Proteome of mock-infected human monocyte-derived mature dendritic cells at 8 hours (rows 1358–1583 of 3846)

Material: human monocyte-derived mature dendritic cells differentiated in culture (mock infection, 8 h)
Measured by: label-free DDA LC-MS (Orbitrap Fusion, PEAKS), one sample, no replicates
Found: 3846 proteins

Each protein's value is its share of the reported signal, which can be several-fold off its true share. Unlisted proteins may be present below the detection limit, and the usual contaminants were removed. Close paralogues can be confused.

1358. GMIP (GEM-interacting protein) [Q9P107] | 87 ppm
1359. ISOC2 (Isochorismatase domain-containing protein 2) [Q96AB3] | 87 ppm
1360. CD58 (CD58 antigen (Lymphocyte function-associated antigen 3) isoform CRA_c) [B1AMW1] | 87 ppm
1361. DNAJC7 (DnaJ homolog subfamily C member 7) [Q99615] | 86 ppm
1362. CHMP5 (Charged multivesicular body protein 5) [Q9NZZ3] | 86 ppm
1363. GCN1 (Stalled ribosome sensor GCN1) [Q92616] | 86 ppm
1364. TIMM13 (Mitochondrial import inner membrane translocase subunit Tim13) [Q9Y5L4] | 86 ppm
1365. INF2 (Inverted formin-2) [Q27J81] | 86 ppm
1366. LSM2 (U6 snRNA-associated Sm-like protein LSm2) [Q9Y333] | 86 ppm
1367. AHCYL1 (S-adenosylhomocysteine hydrolase-like protein 1) [O43865] | 86 ppm
1368. EPHX1 (Epoxide hydrolase 1) [P07099] | 86 ppm
1369. ADGRE5 (Adhesion G protein-coupled receptor E5) [P48960] | 86 ppm
1370. ADSS2 (Adenylosuccinate synthetase isozyme 2) [P30520] | 86 ppm
1371. RPS27L (Ribosomal protein eS27-like) [Q71UM5] | 86 ppm
1372. PNPLA6 (Patatin-like phospholipase domain-containing protein 6) [Q8IY17] | 86 ppm
1373. SNRNP40 (U5 small nuclear ribonucleoprotein 40 kDa protein) [Q96DI7] | 86 ppm
1374. NUP133 (Nuclear pore complex protein Nup133) [Q8WUM0] | 85 ppm
1375. FNTA (Protein farnesyltransferase/geranylgeranyltransferase type-1 subunit alpha) [P49354] | 85 ppm
1376. NOMO3 (BOS complex subunit NOMO3) [P69849] | 85 ppm
1377. NDUFA8 (NADH dehydrogenase [ubiquinone] 1 alpha subcomplex subunit 8) [P51970] | 85 ppm
1378. SPPL2A (Signal peptide peptidase-like 2A) [Q8TCT8] | 85 ppm
1379. RAB31 (Ras-related protein Rab-31) [Q13636] | 85 ppm
1380. ANKRD44 (Serine/threonine-protein phosphatase 6 regulatory ankyrin repeat subunit B) [Q8N8A2] | 84 ppm
1381. ADRM1 (Proteasomal ubiquitin receptor ADRM1) [Q16186] | 84 ppm
1382. DYNLT1 (Dynein light chain Tctex-type 1) [P63172] | 84 ppm
1383. GAK (Cyclin-G-associated kinase) [O14976] | 84 ppm
1384. HDLBP (High density lipoprotein binding protein (Vigilin) isoform CRA_a) [A0A024R4E5] | 84 ppm
1385. LYZ (Lysozyme C) [P61626] | 84 ppm
1386. ABCE1 (ATP-binding cassette sub-family E member 1) [P61221] | 84 ppm
1387. ACADM (Medium-chain specific acyl-CoA dehydrogenase, mitochondrial) [P11310] | 84 ppm
1388. TMED5 (Transmembrane emp24 domain-containing protein 5) [Q9Y3A6] | 84 ppm
1389. ERAP1 (Endoplasmic reticulum aminopeptidase 1) [Q9NZ08] | 84 ppm
1390. SPTLC1 (Serine palmitoyltransferase 1) [O15269] | 84 ppm
1391. MAP2K4 (Dual specificity mitogen-activated protein kinase kinase 4) [P45985] | 84 ppm
1392. CTDP1 (RNA polymerase II subunit A C-terminal domain phosphatase) [K7EJD2] | 84 ppm
1393. COPS5 (COP9 signalosome complex subunit 5) [Q92905] | 84 ppm
1394. ABCF1 (ATP-binding cassette sub-family F member 1) [Q8NE71] | 83 ppm
1395. H1-10 (Histone H1.10) [Q92522] | 83 ppm
1396. NCLN (BOS complex subunit NCLN) [Q969V3] | 83 ppm
1397. UBR4 (E3 ubiquitin-protein ligase UBR4) [Q5T4S7] | 83 ppm
1398. SFXN3 (Sideroflexin-3) [A0A1P0AYU5] | 83 ppm
1399. ATP2A1 (Sarcoplasmic/endoplasmic reticulum calcium ATPase 1) [O14983] | 83 ppm
1400. EDC4 (Enhancer of mRNA-decapping protein 4) [Q6P2E9] | 83 ppm
1401. IDH3B (Isocitrate dehydrogenase [NAD] subunit beta, mitochondrial) [O43837] | 82 ppm
1402. C17orf62 (Essential for reactive oxygen species protein) [J3QRG5] | 82 ppm
1403. DLGAP4 (Disks large-associated protein 4) [Q9Y2H0] | 82 ppm
1404. PSMB6 (Proteasome subunit beta type-6) [P28072] | 82 ppm
1405. ASAP1 (Arf-GAP with SH3 domain ANK repeat and PH domain-containing protein 1) [H0YBF7] | 82 ppm
1406. CIAO1 (Probable cytosolic iron-sulfur protein assembly protein CIAO1) [O76071] | 82 ppm
1407. INPP1 (Inositol polyphosphate 1-phosphatase) [P49441] | 82 ppm
1408. GRPEL1 (GrpE protein homolog 1, mitochondrial) [Q9HAV7] | 82 ppm
1409. GRIPAP1 (GRIP1-associated protein 1) [A0A087WT45] | 82 ppm
1410. MAPKAPK3 (MAP kinase-activated protein kinase 3) [Q16644] | 82 ppm
1411. ATP1B1 (Sodium/potassium-transporting ATPase subunit beta-1) [P05026] | 82 ppm
1412. RPA3 (Replication protein A 14 kDa subunit) [P35244] | 82 ppm
1413. UBA6 (Ubiquitin-like modifier-activating enzyme 6) [A0AVT1] | 82 ppm
1414. AP3S1 (AP-3 complex subunit sigma-1) [Q92572] | 81 ppm
1415. TMEM30A (Cell cycle control protein 50A) [Q9NV96] | 81 ppm
1416. CCDC47 (PAT complex subunit CCDC47) [Q96A33] | 81 ppm
1417. TAF15 (TATA-binding protein-associated factor 2N) [Q92804] | 81 ppm
1418. PGRMC2 (Membrane-associated progesterone receptor component 2) [O15173] | 81 ppm
1419. CIRBP (Cold-inducible RNA-binding protein) [Q14011] | 81 ppm
1420. ARHGEF6 (Rho guanine nucleotide exchange factor 6) [Q15052] | 81 ppm
1421. PPP6R1 (Serine/threonine-protein phosphatase 6 regulatory subunit 1) [Q9UPN7] | 81 ppm
1422. SULT1A1 (Sulfotransferase 1A1) [P50225] | 81 ppm
1423. PREX1 (Phosphatidylinositol 3,4,5-trisphosphate-dependent Rac exchanger 1 protein) [Q8TCU6] | 81 ppm
1424. CYTIP (Cytohesin-interacting protein) [O60759] | 80 ppm
1425. CRYZL1 (Quinone oxidoreductase-like protein 1) [O95825] | 80 ppm
1426. GIT1 (ARF GTPase-activating protein GIT1) [Q9Y2X7] | 80 ppm
1427. CRKL (Crk-like protein) [P46109] | 80 ppm
1428. PTPA (Serine/threonine-protein phosphatase 2A activator) [Q15257] | 80 ppm
1429. RNF213 (E3 ubiquitin-protein ligase RNF213) [A0A0A0MTC1] | 80 ppm
1430. THOP1 (Thimet oligopeptidase) [P52888] | 80 ppm
1431. RABEPK (Rab9 effector protein with kelch motifs) [Q7Z6M1] | 80 ppm
1432. SRGN (Serglycin) [P10124] | 80 ppm
1433. SLC25A20 (Mitochondrial carnitine/acylcarnitine carrier protein) [O43772] | 80 ppm
1434. NUFIP2 (FMR1-interacting protein NUFIP2) [Q7Z417] | 79 ppm
1435. NAP1L4 (Nucleosome assembly protein 1-like 4) [Q99733] | 79 ppm
1436. RANBP2 (E3 SUMO-protein ligase RanBP2) [P49792] | 79 ppm
1437. PCYT1A (Choline-phosphate cytidylyltransferase A) [P49585] | 79 ppm
1438. HCFC1 (Host cell factor 1) [P51610] | 79 ppm
1439. PLXNB2 (Plexin-B2) [O15031] | 79 ppm
1440. MCCC1 (Methylcrotonoyl-CoA carboxylase subunit alpha, mitochondrial) [Q96RQ3] | 79 ppm
1441. HSDL2 (Hydroxysteroid dehydrogenase-like protein 2) [Q6YN16] | 79 ppm
1442. MINK1 (Misshapen-like kinase 1) [Q8N4C8] | 79 ppm
1443. IER3IP1 (Immediate early response 3-interacting protein 1) [Q9Y5U9] | 79 ppm
1444. KYAT3 (Kynurenine--oxoglutarate transaminase 3) [Q6YP21] | 79 ppm
1445. FAT4 (Protocadherin Fat 4) [Q6V0I7] | 79 ppm
1446. LETM1 (Mitochondrial proton/calcium exchanger protein) [O95202] | 79 ppm
1447. DHX15 (ATP-dependent RNA helicase DHX15) [O43143] | 79 ppm
1448. FAF2 (FAS-associated factor 2) [Q96CS3] | 79 ppm
1449. CDC42BPB (Serine/threonine-protein kinase MRCK beta) [Q9Y5S2] | 79 ppm
1450. NAP1L1 (Nucleosome assembly protein 1-like 1) [F5H4R6] | 79 ppm
1451. BRI3BP (BRI3-binding protein) [Q8WY22] | 79 ppm
1452. VBP1 (Prefoldin subunit 3) [P61758] | 78 ppm
1453. RDX (Radixin) [P35241] | 78 ppm
1454. MPDU1 (Mannose-P-dolichol utilization defect 1 protein) [J3KT75] | 78 ppm
1455. ARHGAP10 (Rho GTPase-activating protein 10) [A1A4S6] | 78 ppm
1456. GLA (Alpha-galactosidase A) [P06280] | 78 ppm
1457. DST (Dystonin) [Q03001] | 78 ppm
1458. VAMP8 (Vesicle-associated membrane protein 8) [Q9BV40] | 78 ppm
1459. IMPA1 (Inositol monophosphatase 1) [P29218] | 78 ppm
1460. DNAJB6 (DnaJ homolog subfamily B member 6) [O75190] | 78 ppm
1461. MTCH2 (Mitochondrial carrier homolog 2) [Q9Y6C9] | 78 ppm
1462. UROD (Uroporphyrinogen decarboxylase) [P06132] | 78 ppm
1463. EMC1 (ER membrane protein complex subunit 1) [Q8N766] | 78 ppm
1464. COPS6 (COP9 signalosome complex subunit 6) [Q7L5N1] | 78 ppm
1465. WDFY1 (WD repeat and FYVE domain-containing protein 1) [Q8IWB7] | 77 ppm
1466. APOL2 (Apolipoprotein L2) [J3KQL8] | 77 ppm
1467. CHP1 (Calcineurin B homologous protein 1) [Q99653] | 77 ppm
1468. TPM3 (Tropomyosin alpha-3 chain) [P06753] | 77 ppm
1469. SEMA7A (Semaphorin-7A) [O75326] | 77 ppm
1470. KIF13B (Kinesin-like protein KIF13B) [Q9NQT8] | 77 ppm
1471. NDUFS5 (NADH dehydrogenase [ubiquinone] iron-sulfur protein 5) [O43920] | 76 ppm
1472. SNX27 (Sorting nexin-27) [Q96L92] | 76 ppm
1473. AK3 (GTP:AMP phosphotransferase AK3, mitochondrial) [Q9UIJ7] | 76 ppm
1474. GPNMB (Transmembrane glycoprotein NMB) [Q14956] | 76 ppm
1475. POLR2H (DNA-directed RNA polymerases I II and III subunit RPABC3) [C9JLU1] | 76 ppm
1476. TRAP1 (Heat shock protein 75 kDa, mitochondrial) [Q12931] | 76 ppm
1477. CKAP5 (Cytoskeleton-associated protein 5) [Q14008] | 76 ppm
1478. BIN2 (Bridging integrator 2) [A0A087X188] | 76 ppm
1479. RANGAP1 (Ran GTPase-activating protein 1) [P46060] | 76 ppm
1480. DYNC1LI1 (Cytoplasmic dynein 1 light intermediate chain 1) [Q9Y6G9] | 76 ppm
1481. ADISSP (Adipose-secreted signaling protein) [Q9GZN8] | 76 ppm
1482. SUPT6H (Transcription elongation factor SPT6) [Q7KZ85] | 76 ppm
1483. CASP1 (Caspase) [G3V169] | 76 ppm
1484. SRC (Proto-oncogene tyrosine-protein kinase Src) [P12931] | 76 ppm
1485. VAC14 (Protein VAC14 homolog) [Q08AM6] | 76 ppm
1486. RAD23A (UV excision repair protein RAD23 homolog A) [P54725] | 76 ppm
1487. CPT2 (Carnitine O-palmitoyltransferase 2, mitochondrial) [P23786] | 76 ppm
1488. ALCAM (CD166 antigen) [Q13740] | 76 ppm
1489. OSBP (Oxysterol-binding protein 1) [P22059] | 76 ppm
1490. TOMM70 (Mitochondrial import receptor subunit TOM70) [O94826] | 76 ppm
1491. SRSF10 (Serine/arginine-rich splicing factor 10) [O75494] | 75 ppm
1492. SEC23IP (SEC23-interacting protein) [Q9Y6Y8] | 75 ppm
1493. RPL37A (Large ribosomal subunit protein eL43) [P61513] | 75 ppm
1494. SDF2L1 (Stromal cell-derived factor 2-like protein 1) [Q9HCN8] | 75 ppm
1495. VPS4A (Vacuolar protein sorting-associated protein 4A) [Q9UN37] | 75 ppm
1496. OGA (Protein O-GlcNAcase) [O60502] | 74 ppm
1497. CYP27A1 (Sterol 26-hydroxylase, mitochondrial) [Q02318] | 74 ppm
1498. AKAP13 (A-kinase anchor protein 13) [H0YMW2] | 74 ppm
1499. ITPA (Inosine triphosphate pyrophosphatase) [Q9BY32] | 74 ppm
1500. SNX11 (Sorting nexin-11) [Q9Y5W9] | 74 ppm
1501. C4BPA (C4b-binding protein alpha chain) [P04003] | 74 ppm
1502. SRRM2 (Serine/arginine repetitive matrix protein 2) [Q9UQ35] | 74 ppm
1503. EEA1 (Early endosome antigen 1) [Q15075] | 74 ppm
1504. DDX42 (ATP-dependent RNA helicase DDX42) [Q86XP3] | 74 ppm
1505. GCLC (Glutamate--cysteine ligase catalytic subunit) [P48506] | 73 ppm
1506. NUBP1 (Cytosolic Fe-S cluster assembly factor NUBP1) [P53384] | 73 ppm
1507. PRPS2 (Ribose-phosphate pyrophosphokinase 2) [P11908] | 73 ppm
1508. TTLL12 (Tubulin--tyrosine ligase-like protein 12) [Q14166] | 73 ppm
1509. RPA1 (Replication protein A 70 kDa DNA-binding subunit) [P27694] | 73 ppm
1510. SEC23B (Protein transport protein Sec23B) [Q15437] | 73 ppm
1511. NAA10 (N-alpha-acetyltransferase 10) [P41227] | 73 ppm
1512. PLCB2 (1-phosphatidylinositol 4,5-bisphosphate phosphodiesterase beta-2) [Q00722] | 73 ppm
1513. SEC11A (Signal peptidase complex catalytic subunit SEC11) [H0YNG3] | 73 ppm
1514. UBQLN1 (Ubiquilin-1) [Q9UMX0] | 73 ppm
1515. ADSL (Adenylosuccinate lyase) [A0A1B0GWJ0] | 73 ppm
1516. UFD1 (Ubiquitin recognition factor in ER-associated degradation protein 1) [Q92890] | 73 ppm
1517. CNBP (CCHC-type zinc finger nucleic acid binding protein) [P62633] | 73 ppm
1518. NPTN (Neuroplastin) [Q9Y639] | 72 ppm
1519. SSRP1 (FACT complex subunit SSRP1) [Q08945] | 72 ppm
1520. MSRA (Mitochondrial peptide methionine sulfoxide reductase) [Q9UJ68] | 72 ppm
1521. SLC35A4 (SLC35A4 upstream open reading frame protein) [L0R6Q1] | 72 ppm
1522. FAM162A (Protein FAM162A) [F8W7Q4] | 72 ppm
1523. SH3GLB1 (Endophilin-B1) [Q9Y371] | 72 ppm
1524. STIM1 (Stromal interaction molecule 1) [Q13586] | 72 ppm
1525. ICAM3 (Intercellular adhesion molecule 3) [P32942] | 72 ppm
1526. UCHL3 (Ubiquitin carboxyl-terminal hydrolase isozyme L3) [P15374] | 72 ppm
1527. PSMD4 (26S proteasome non-ATPase regulatory subunit 4) [P55036] | 72 ppm
1528. TOP1 (DNA topoisomerase 1) [P11387] | 72 ppm
1529. COPG2 (Coatomer subunit gamma-2) [Q9UBF2] | 71 ppm
1530. GGA2 (ADP-ribosylation factor-binding protein GGA2) [Q9UJY4] | 71 ppm
1531. MOSPD2 (Motile sperm domain-containing protein 2) [Q8NHP6] | 71 ppm
1532. SUPT16H (FACT complex subunit SPT16) [Q9Y5B9] | 71 ppm
1533. PHGDH (D-3-phosphoglycerate dehydrogenase) [O43175] | 71 ppm
1534. SAE1 (SUMO-activating enzyme subunit 1) [Q9UBE0] | 71 ppm
1535. RPE (Ribulose-phosphate 3-epimerase) [Q96AT9] | 71 ppm
1536. TRIM21 (E3 ubiquitin-protein ligase TRIM21) [P19474] | 70 ppm
1537. PEF1 (Peflin) [Q9UBV8] | 70 ppm
1538. CIAPIN1 (Anamorsin) [Q6FI81] | 70 ppm
1539. PDCD6 (Programmed cell death protein 6) [O75340] | 70 ppm
1540. MYADM (Myeloid-associated differentiation marker) [Q96S97] | 70 ppm
1541. CARM1 (Histone-arginine methyltransferase CARM1) [Q86X55] | 69 ppm
1542. NCBP1 (Nuclear cap-binding protein subunit 1) [Q09161] | 69 ppm
1543. DCTN3 (Dynactin subunit 3) [X6RCK5] | 69 ppm
1544. SKIC8 (Superkiller complex protein 8) [Q9GZS3] | 69 ppm
1545. FGR (Tyrosine-protein kinase Fgr) [P09769] | 69 ppm
1546. DIABLO (Diablo IAP-binding mitochondrial protein) [Q9NR28] | 69 ppm
1547. GSDMD (Gasdermin domain containing 1 isoform CRA_d) [G3V1A6] | 69 ppm
1548. SCFD1 (Sec1 family domain-containing protein 1) [Q8WVM8] | 69 ppm
1549. RUVBL2 (RuvB-like 2) [Q9Y230] | 69 ppm
1550. EIF3H (Eukaryotic translation initiation factor 3 subunit H) [O15372] | 69 ppm
1551. SCAMP4 (Secretory carrier-associated membrane protein 4) [Q969E2] | 69 ppm
1552. SPAG9 (C-Jun-amino-terminal kinase-interacting protein 4) [O60271] | 69 ppm
1553. TAX1BP3 (Tax1-binding protein 3) [O14907] | 69 ppm
1554. AMPD2 (AMP deaminase 2) [Q01433] | 69 ppm
1555. GK (Glycerol kinase) [P32189] | 68 ppm
1556. PDE12 (2',5'-phosphodiesterase 12) [Q6L8Q7] | 68 ppm
1557. FLNB (Filamin-B) [E7EN95] | 68 ppm
1558. TCIRG1 (V-type proton ATPase 116 kDa subunit a 3) [Q13488] | 68 ppm
1559. NUP107 (Nuclear pore complex protein Nup107) [P57740] | 68 ppm
1560. PTPRJ (Receptor-type tyrosine-protein phosphatase eta) [A0A087WTK0] | 68 ppm
1561. PPP4C (Serine/threonine-protein phosphatase 4 catalytic subunit) [P60510] | 68 ppm
1562. UBA2 (SUMO-activating enzyme subunit 2) [Q9UBT2] | 68 ppm
1563. RIPK2 (Receptor-interacting serine/threonine-protein kinase 2) [O43353] | 68 ppm
1564. TXNDC12 (Thioredoxin domain-containing protein 12) [O95881] | 68 ppm
1565. MAGT1 (Dolichyl-diphosphooligosaccharide--protein glycosyltransferase subunit MAGT1) [Q9H0U3] | 68 ppm
1566. NEK9 (Serine/threonine-protein kinase Nek9) [Q8TD19] | 68 ppm
1567. SPINT1 (Kunitz-type protease inhibitor 1) [O43278] | 68 ppm
1568. UBE3C (Ubiquitin-protein ligase E3C) [Q15386] | 68 ppm
1569. RAB3D (Ras-related protein Rab-3D) [O95716] | 68 ppm
1570. ACSF2 (Medium-chain acyl-CoA ligase ACSF2, mitochondrial) [Q96CM8] | 68 ppm
1571. ADA (Adenosine deaminase) [P00813] | 68 ppm
1572. SORT1 (Sortilin) [Q99523] | 68 ppm
1573. CHCHD2 (Coiled-coil-helix-coiled-coil-helix domain-containing protein 2) [Q9Y6H1] | 68 ppm
1574. ITGA5 (Integrin alpha-5) [P08648] | 68 ppm
1575. VPS13C (Intermembrane lipid transfer protein VPS13C) [Q709C8] | 68 ppm
1576. DOCK5 (Dedicator of cytokinesis protein 5) [Q9H7D0] | 68 ppm
1577. PPP5C (Serine/threonine-protein phosphatase) [H0YDU8] | 68 ppm
1578. NFKBIE (NF-kappa-B inhibitor epsilon) [O00221] | 67 ppm
1579. RPS15 (40S ribosomal protein S15) [K7EM56] | 67 ppm
1580. FAM98B (Protein FAM98B) [Q52LJ0] | 67 ppm
1581. PRRC1 (Protein PRRC1) [Q96M27] | 67 ppm
1582. PSPC1 (Paraspeckle component 1) [Q8WXF1] | 67 ppm
1583. MRRF (Ribosome-recycling factor, mitochondrial) [Q96E11] | 67 ppm